**Homo sapiens ZNF430 (Zinc finger protein 430) [Q9H8G1]**

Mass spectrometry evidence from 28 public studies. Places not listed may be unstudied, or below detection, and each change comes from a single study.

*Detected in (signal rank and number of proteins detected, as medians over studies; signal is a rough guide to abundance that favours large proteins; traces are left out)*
* trophectoderm-like cells [no. 3700 of 8600 (1 study)]
* 2-cell embryo [no. 3200 of 6100 (1 study)]
* T-ALL cells [no. 3900 of 7500 (1 study)]
* MEL202 R625G-DEG cells [no. 4300 of 7900 (1 study)]
* lymphoma cell lines [no. 4900 of 9100 (1 study)]
* NCI-H660 cells [no. 5000 of 9500 (1 study)]
* HEK293T cells [no. 5300 of 8800 (2 studies, 3800 to 6700)]
* RC-K8 cells [no. 5100 of 7800 (1 study)]
* Merkel cell carcinoma xenograft tumor (Homo sapiens with Mus musculus) [no. 6000 of 11000 (1 study)]
* OCI-Ly1 cells [no. 5300 of 7900 (1 study)]
* BT-20 cells [no. 5400 of 8100 (1 study)]
* SW480 cells [no. 5600 of 8500 (1 study)]
* embryoid bodies [no. 6000 of 9500 (1 study)]
* SEM cells [no. 5600 of 8100 (1 study)]
* induced pluripotent stem cells [no. 6400 of 9600 (1 study)]
* PC-3 cells [no. 6300 of 9000 (1 study)]
* D283 Med cells [no. 6700 of 9600 (1 study)]

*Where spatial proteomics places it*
* nucleus [NCI-H1975 cells, NCI-H2009 cells]

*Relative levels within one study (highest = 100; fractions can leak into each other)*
* LCC2 cells 100, MCF7 cells 98, HCC1187 cells 82, HCC1954 cells 81, down to SK-BR-3 cells 50
* MCF7 cells 100, CAL-51 cells 78, SUM149PT cells 71, BT-20 cells 68, down to MDA-MB-157 cells 47
* MOLM-16 cells 100, K562 cells 27, NOMO-1 cells 25

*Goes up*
* embryoid bodies differentiated from human HS980 embryonic stem cells vs human HS980 embryonic stem cells | embryoid body differentiation vs undifferentiated stem cells | 1.3x (n=3)
* human IMR90 lung fibroblasts | 8 uM Bortezomib (4 h) vs untreated, proliferative cells | 1.7x (n=4)

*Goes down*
* H9 human embryonic stem cells differentiating into induced neurons by NGN2 induction | day 6 vs day 0 of neuronal differentiation | 1.4x (n=2)
* H9 human embryonic stem cells differentiating into induced neurons by NGN2 induction | day 8 vs day 0 of neuronal differentiation | 1.3x (n=2)
* H9 human embryonic stem cells differentiating into induced neurons by NGN2 induction | day 10 vs day 0 of neuronal differentiation | 1.4x (n=2)
* human induced pluripotent stem cells differentiated into keratinocytes in culture | day 17 of differentiation vs day 0 | 2.2x (n=5)
* human LNCaP cells | compound T (48 h) vs DMSO | 1.7x (n=3)
* human PC3 cells | compound T (48 h) vs DMSO | 2x (n=3)
* human RC-K8 lymphoma cell clones | ZNF217 knockout vs wild type | 1.5x (n=4)
* human SH-SY5Y neuroblastoma cells | differentiation for 10 days vs undifferentiated, wild type | 2.4x (n=3)
* human SW620 colorectal adenocarcinoma cells vs human SW480 colorectal adenocarcinoma cells | SW620 vs SW480 cells | 1.3x (n=3)

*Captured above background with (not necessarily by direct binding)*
* anti-HA pull-downs from FBXO31-knockout human HEK293T cells expressing HA-FBXO31(ΔF-box, D334N) vs FBXO31-knockout human HEK293T cells without HA-tagged bait, anti-HA pull-downs | HA-FBXO31(ΔF-box, D334N) pull-down vs no-bait control, untreated cells | 2.2x (n=3)
* streptavidin pull-downs of biotinylated proteins from human RKO cells expressing TurboID-TRIM52 vs streptavidin pull-downs of biotinylated proteins from human RKO cells expressing TurboID-EGFP | TurboID-TRIM52 pull-down vs TurboID-EGFP pull-down, both with epoxomicin | 7.1x (n=3)

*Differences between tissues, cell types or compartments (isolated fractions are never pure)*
* extracellular vesicles isolated by density gradient from postmortem brain tissue of individuals with Alzheimer's disease | density fraction 7 (mitochondria-enriched EVs) vs fraction 4 (endo-lysosomal-enriched EVs) | 2.1x lower (n=8)
* Homo sapiens CD4+ T cells | nucleus vs cytosol, resting cells | 2.4x higher (n=3)